== Septin (CDC3) in Candida albicans ==

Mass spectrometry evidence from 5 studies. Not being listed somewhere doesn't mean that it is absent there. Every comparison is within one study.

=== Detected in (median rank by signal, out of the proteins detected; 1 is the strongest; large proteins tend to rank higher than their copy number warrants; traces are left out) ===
cultured cells [#560 of 3600 (3 studies, 550 to 920)]
bone marrow-derived macrophages (Mus musculus with Candida albicans) [#970 of 9300 (1 study)]

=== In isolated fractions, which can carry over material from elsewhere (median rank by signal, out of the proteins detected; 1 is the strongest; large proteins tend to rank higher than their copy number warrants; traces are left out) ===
cultured cells, mitochondria [#450 of 2000 (1 study)]

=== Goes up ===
Candida albicans SC5314 cells | Lee medium vs YNB minimal medium | 2.7-fold (n=4)
Candida albicans SC5314 cells | Spider medium vs YNB minimal medium | 1.8-fold (n=4)